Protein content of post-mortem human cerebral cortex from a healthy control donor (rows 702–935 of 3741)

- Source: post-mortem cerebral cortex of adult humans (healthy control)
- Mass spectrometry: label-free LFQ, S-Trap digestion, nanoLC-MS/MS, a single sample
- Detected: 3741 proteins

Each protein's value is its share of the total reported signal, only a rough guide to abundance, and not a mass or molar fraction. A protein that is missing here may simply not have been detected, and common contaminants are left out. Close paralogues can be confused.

S-adenosylmethionine synthase isoform type-2 (MAT2A): 0.021%; NADH-cytochrome b5 reductase 1 (CYB5R1): 0.021%; Phosphatidylinositol 4-kinase alpha (PI4KA): 0.021%; Lon protease homolog, mitochondrial (LONP1): 0.021%; Small ribosomal subunit protein eS8 (RPS8): 0.021%; Small ribosomal subunit protein uS5 (RPS2): 0.021%; Talin-1 (TLN1): 0.021%; Coronin-2B (CORO2B): 0.021%; Synapsin-3 (SYN3): 0.021%; Membrane-associated progesterone receptor component 1 (PGRMC1): 0.021%; Liprin-alpha-3 (PPFIA3): 0.021%; Tropomyosin alpha-1 chain (TPM1): 0.02%; Very-long-chain (3R)-3-hydroxyacyl-CoA dehydratase 3 (HACD3): 0.02%; X-ray repair cross-complementing protein 6 (XRCC6): 0.02%; Glycerol-3-phosphate dehydrogenase 1-like protein (GPD1L): 0.02%; Ras GTPase-activating protein-binding protein 2 (G3BP2): 0.02%; Fatty acid-binding protein 5 (FABP5): 0.02%; Phospholipid hydroperoxide glutathione peroxidase GPX4 (GPX4): 0.02%; Growth factor receptor-bound protein 2 (GRB2): 0.02%; Protein kinase C epsilon type (PRKCE): 0.02%; Large ribosomal subunit protein eL27 (RPL27): 0.02%; Heterogeneous nuclear ribonucleoprotein L (HNRNPL): 0.02%; Thioredoxin-like protein 1 (TXNL1): 0.02%; Tyrosine-protein phosphatase non-receptor type 11 (PTPN11): 0.02%; 3-ketoacyl-CoA thiolase, mitochondrial (ACAA2): 0.02%; NADH-cytochrome b5 reductase 3 (CYB5R3): 0.02%.
Presequence protease, mitochondrial (PITRM1): 0.02%; Protein SET (SET/SETSIP): 0.02%; Parvalbumin alpha (PVALB): 0.02%; COP9 signalosome complex subunit 6 (COPS6): 0.02%; TBC1 domain family member 24 (TBC1D24): 0.02%; Farnesyl pyrophosphate synthase (FDPS): 0.02%; Plastin-3 (PLS3): 0.02%; Cytochrome b-c1 complex subunit 6, mitochondrial (UQCRH): 0.02%; Glutathione peroxidase 1 (GPX1): 0.02%; Leukotriene A-4 hydrolase (LTA4H): 0.02%; NADH dehydrogenase [ubiquinone] 1 alpha subcomplex subunit 2 (NDUFA2): 0.02%; Glyoxalase domain-containing protein 4 (GLOD4): 0.02%; Haptoglobin (HP/HPR): 0.02%; COP9 signalosome complex subunit 4 (COPS4): 0.019%; Probable proton-coupled zinc antiporter SLC30A3 (SLC30A3): 0.019%; Cell adhesion molecule 3 (CADM3): 0.019%; Peptidyl-prolyl cis-trans isomerase NIMA-interacting 1 (PIN1): 0.019%; Serine/threonine-protein kinase PAK 1 (PAK1): 0.019%; Myotubularin-related protein 5 (SBF1): 0.019%; Kinesin heavy chain isoform 5C (KIF5C): 0.019%; Mannose-6-phosphate isomerase (MPI): 0.019%; Ras-related protein Rab-3C (RAB3C): 0.019%; ADP-ribosylation factor 5 (ARF5): 0.019%; Electron transfer flavoprotein subunit alpha, mitochondrial (ETFA): 0.019%; Cytoplasmic dynein 1 light intermediate chain 1 (DYNC1LI1): 0.019%; CAP-Gly domain-containing linker protein 2 (CLIP2): 0.019%.
Pyridoxine-5'-phosphate oxidase (PNPO): 0.019%; Glycogen debranching enzyme (AGL): 0.019%; Apolipoprotein A-I (APOA1): 0.019%; Opalin (OPALIN): 0.019%; C-terminal-binding protein 1 (CTBP1): 0.019%; Interleukin enhancer-binding factor 2 (ILF2): 0.019%; Ras-related protein Rab-6B (RAB6B): 0.019%; Dual specificity protein phosphatase 3 (DUSP3): 0.019%; Guanine nucleotide-binding protein-like 1 (GNL1): 0.019%; COP9 signalosome complex subunit 2 (COPS2): 0.019%; Amyloid-beta precursor protein (APP): 0.019%; S-formylglutathione hydrolase (ESD): 0.019%; Kinesin-like protein KIF2A (KIF2A): 0.019%; Small ribosomal subunit protein eS1 (RPS3A): 0.019%; Methylglutaconyl-CoA hydratase, mitochondrial (AUH): 0.018%; Aldo-keto reductase family 1 member A1 (AKR1A1): 0.018%; Leucine-rich glioma-inactivated protein 1 (LGI1): 0.018%; Phosphofurin acidic cluster sorting protein 1 (PACS1): 0.018%; AP-1 complex subunit beta-1 (AP1B1): 0.018%; Acyl-coenzyme A thioesterase 13 (ACOT13): 0.018%; Growth arrest-specific protein 7 (GAS7): 0.018%; Na(+)/H(+) exchange regulatory cofactor NHE-RF1 (NHERF1): 0.018%; Large ribosomal subunit protein eL13 (RPL13): 0.018%; D-glutamate cyclase, mitochondrial (DGLUCY): 0.018%; Contactin-2 (CNTN2): 0.018%; Caskin-1 (CASKIN1): 0.018%.
Asparagine--tRNA ligase, cytoplasmic (NARS1): 0.018%; Proteasome subunit alpha type-6 (PSMA6): 0.018%; Synaptic vesicle membrane protein VAT-1 homolog-like (VAT1L): 0.018%; Endophilin-A3 (SH3GL3): 0.018%; POTE ankyrin domain family member E (POTEE/POTEF/POTEI/…): 0.018%; Peroxisomal multifunctional enzyme type 2 (HSD17B4): 0.018%; Nuclear migration protein nudC (NUDC): 0.018%; Protein MAL2 (MAL2): 0.018%; Homer protein homolog 1 (HOMER1): 0.018%; Phosphatidylinositol 4-phosphate 5-kinase type-1 gamma (PIP5K1C): 0.018%; Spectrin beta chain, non-erythrocytic 4 (SPTBN4): 0.018%; GTPase KRas (KRAS): 0.018%; Prostaglandin E synthase 3 (PTGES3): 0.018%; Protein FAM162A (FAM162A): 0.018%; 2-iminobutanoate/2-iminopropanoate deaminase (RIDA): 0.018%; Secretory carrier-associated membrane protein 5 (SCAMP5): 0.018%; Aflatoxin B1 aldehyde reductase member 2 (AKR7A2): 0.018%; Polyadenylate-binding protein 1 (PABPC1): 0.018%; DnaJ homolog subfamily C member 5 (DNAJC5): 0.018%; Immunoglobulin superfamily member 21 (IGSF21): 0.017%; 26S proteasome non-ATPase regulatory subunit 6 (PSMD6): 0.017%; Protein S100-A13 (S100A13): 0.017%; MICOS complex subunit MIC19 (CHCHD3): 0.017%; Moesin (MSN): 0.017%; Stathmin-2 (STMN2): 0.017%; Proliferation-associated protein 2G4 (PA2G4): 0.017%.
Actin-binding protein WASF1 (WASF1): 0.017%; NADH dehydrogenase [ubiquinone] 1 alpha subcomplex subunit 7 (NDUFA7): 0.017%; Syntaxin-12 (STX12): 0.017%; Sideroflexin-5 (SFXN5): 0.017%; Heme oxygenase 2 (HMOX2): 0.017%; GTP:AMP phosphotransferase AK3, mitochondrial (AK3): 0.017%; Sodium- and chloride-dependent GABA transporter 1 (SLC6A1): 0.017%; Protein kinase C alpha type (PRKCA): 0.017%; NADH dehydrogenase [ubiquinone] 1 beta subcomplex subunit 3 (NDUFB3): 0.017%; Hydroxyacyl-coenzyme A dehydrogenase, mitochondrial (HADH): 0.017%; Acylamino-acid-releasing enzyme (APEH): 0.017%; Heterogeneous nuclear ribonucleoprotein R (HNRNPR): 0.017%; 26S proteasome non-ATPase regulatory subunit 3 (PSMD3): 0.017%; NADH dehydrogenase [ubiquinone] 1 beta subcomplex subunit 6 (NDUFB6): 0.017%; Nesprin-1 (SYNE1): 0.017%; Coactosin-like protein (COTL1): 0.017%; Peripheral plasma membrane protein CASK (CASK): 0.017%; Dolichyl-diphosphooligosaccharide--protein glycosyltransferase subunit 1 (RPN1): 0.017%; Charged multivesicular body protein 4b (CHMP4B): 0.017%; Large ribosomal subunit protein eL8 (RPL7A): 0.017%; Glutathione S-transferase theta-2B (GSTT2B/GSTT2): 0.017%; Cold shock domain-containing protein E1 (CSDE1): 0.017%; Prostaglandin-H2 D-isomerase (PTGDS): 0.017%; EF-hand domain-containing protein D2 (EFHD2): 0.017%; Gamma-aminobutyric acid receptor subunit alpha-1 (GABRA1): 0.017%; Exportin-2 (CSE1L): 0.016%.
Cytochrome b5 type B (CYB5B): 0.016%; Poly [ADP-ribose] polymerase 1 (PARP1): 0.016%; Alcohol dehydrogenase class-3 (ADH5): 0.016%; Large ribosomal subunit protein uL30 (RPL7): 0.016%; Hypoxia up-regulated protein 1 (HYOU1): 0.016%; Actin-binding LIM protein 2 (ABLIM2): 0.016%; Ras-related protein Rab-1B (RAB1B): 0.016%; Heme-binding protein 1 (HEBP1): 0.016%; Syntaxin-binding protein 5 (STXBP5): 0.016%; Protein tweety homolog 1 (TTYH1): 0.016%; Dynamin-2 (DNM2): 0.016%; Nucleosome assembly protein 1-like 4 (NAP1L4): 0.016%; Ribonuclease inhibitor (RNH1): 0.016%; MAP kinase-activating death domain protein (MADD): 0.016%; Platelet-activating factor acetylhydrolase IB subunit alpha2 (PAFAH1B2): 0.016%; ATP synthase subunit epsilon-like protein, mitochondrial (ATP5F1EP2/ATP5F1E): 0.016%; Small ribosomal subunit protein eS4, X isoform (RPS4X/RPS4Y1): 0.016%; Probable ATP-dependent RNA helicase DDX17 (DDX17): 0.016%; Fructosamine-3-kinase (FN3K): 0.016%; E3 ubiquitin-protein ligase HUWE1 (HUWE1): 0.016%; Ras-related protein Rab-18 (RAB18): 0.016%; Bifunctional phosphoribosylaminoimidazole carboxylase/phosphoribosylaminoimidazole succinocarboxamide synthetase (PAICS): 0.016%; NAD-dependent malic enzyme, mitochondrial (ME2): 0.016%; Disks large homolog 3 (DLG3): 0.016%; Large ribosomal subunit protein uL15 (RPL27A): 0.016%; Adapter SH3BGRL (SH3BGRL): 0.016%.
26S proteasome non-ATPase regulatory subunit 11 (PSMD11): 0.016%; Catenin delta-2 (CTNND2): 0.016%; Tubulin-folding cofactor B (TBCB): 0.016%; 6-phosphogluconolactonase (PGLS): 0.016%; Heterochromatin protein 1-binding protein 3 (HP1BP3): 0.016%; Serine/threonine-protein phosphatase 2B catalytic subunit beta isoform (PPP3CB): 0.016%; MAGUK p55 subfamily member 2 (MPP2): 0.016%; N-acylneuraminate cytidylyltransferase (CMAS): 0.016%; Calpain small subunit 1 (CAPNS1): 0.016%; NADH dehydrogenase [ubiquinone] 1 beta subcomplex subunit 5, mitochondrial (NDUFB5): 0.016%; 14 kDa phosphohistidine phosphatase (PHPT1): 0.015%; Ubiquitin-like protein NEDD8 (NEDD8): 0.015%; Annexin A7 (ANXA7): 0.015%; C-1-tetrahydrofolate synthase, cytoplasmic (MTHFD1): 0.015%; Kinesin light chain 1 (KLC1): 0.015%; Cytochrome b-c1 complex subunit 9 (UQCR10): 0.015%; Beta-arrestin-1 (ARRB1): 0.015%; Alpha-1-antitrypsin (SERPINA1): 0.015%; Neuron-specific calcium-binding protein hippocalcin (HPCA): 0.015%; SH3 and multiple ankyrin repeat domains protein 3 (SHANK3): 0.015%; Glia maturation factor beta (GMFB): 0.015%; Small glutamine-rich tetratricopeptide repeat-containing protein beta (SGTB): 0.015%; ATP synthase F(0) complex subunit g, mitochondrial (ATP5MG): 0.015%; Plasmolipin (PLLP): 0.015%; Hepatocyte growth factor-regulated tyrosine kinase substrate (HGS): 0.015%; X-ray repair cross-complementing protein 5 (XRCC5): 0.015%.
Protein NipSnap homolog 3A (NIPSNAP3A): 0.015%; Complexin-1 (CPLX1): 0.015%; Programmed cell death protein 6 (PDCD6): 0.015%; Nectin-1 (NECTIN1): 0.015%; Intersectin-1 (ITSN1): 0.015%; Leucine-rich repeat-containing protein 47 (LRRC47): 0.015%; NADH-ubiquinone oxidoreductase chain 4 (MT-ND4): 0.015%; Isoleucine--tRNA ligase, cytoplasmic (IARS1): 0.015%; Casein kinase II subunit alpha (CSNK2A1/CSNK2A3): 0.015%; Myosin light polypeptide 6 (MYL6): 0.015%; MICOS complex subunit MIC25 (CHCHD6): 0.015%; Ras-related protein Rap-1b (RAP1B/RAP1BL): 0.015%; DnaJ homolog subfamily A member 1 (DNAJA1): 0.015%; NADH dehydrogenase [ubiquinone] 1 beta subcomplex subunit 1 (NDUFB1): 0.015%; Glycerophosphocholine cholinephosphodiesterase ENPP6 (ENPP6): 0.015%; Proteasome subunit alpha type-5 (PSMA5): 0.015%; ATP-dependent (S)-NAD(P)H-hydrate dehydratase (NAXD): 0.015%; Activated RNA polymerase II transcriptional coactivator p15 (SUB1): 0.015%; Formin-like protein 2 (FMNL2): 0.015%; Glutamate receptor 2 (GRIA2): 0.015%; NAD kinase 2, mitochondrial (NADK2): 0.015%; Interferon-inducible double-stranded RNA-dependent protein kinase activator A (PRKRA): 0.015%; Inactive dipeptidyl peptidase 10 (DPP10): 0.015%; Sorbitol dehydrogenase (SORD): 0.015%; Acetyl-CoA acetyltransferase, cytosolic (ACAT2): 0.015%; Large ribosomal subunit protein uL18 (RPL5): 0.015%.
Poly(rC)-binding protein 1 (PCBP1): 0.015%; Myeloid-associated differentiation marker (MYADM): 0.015%; Synaptotagmin-12 (SYT12): 0.015%; [Pyruvate dehydrogenase (acetyl-transferring)] kinase isozyme 3, mitochondrial (PDK3): 0.014%; Cyclin-dependent kinase 5 (CDK5): 0.014%; Prolyl endopeptidase (PREP): 0.014%; Ras-related protein Rab-1A (RAB1A): 0.014%; Myelin P2 protein (PMP2): 0.014%; Small ribosomal subunit protein uS13 (RPS18): 0.014%; Cell adhesion molecule 1 (CADM1): 0.014%; Cullin-3 (CUL3): 0.014%; Very-long-chain 3-oxoacyl-CoA reductase (HSD17B12): 0.014%; Valine--tRNA ligase (VARS1): 0.014%; Transmembrane protein 65 (TMEM65): 0.014%; NADH dehydrogenase [ubiquinone] 1 beta subcomplex subunit 8, mitochondrial (NDUFB8): 0.014%; ARF GTPase-activating protein GIT1 (GIT1): 0.014%; Monoglyceride lipase (MGLL): 0.014%; Adenylate kinase isoenzyme 5 (AK5): 0.014%; Lymphocyte antigen 6H (LY6H): 0.014%; Serine/threonine-protein phosphatase 2A catalytic subunit beta isoform (PPP2CB/PPP2CA): 0.014%; Sodium channel protein type 2 subunit alpha (SCN2A): 0.014%; Large ribosomal subunit protein uL3 (RPL3): 0.014%; Proteasome subunit beta type-5 (PSMB5): 0.014%; Large ribosomal subunit protein uL2 (RPL8): 0.014%; Kinectin (KTN1): 0.014%; CD166 antigen (ALCAM): 0.014%.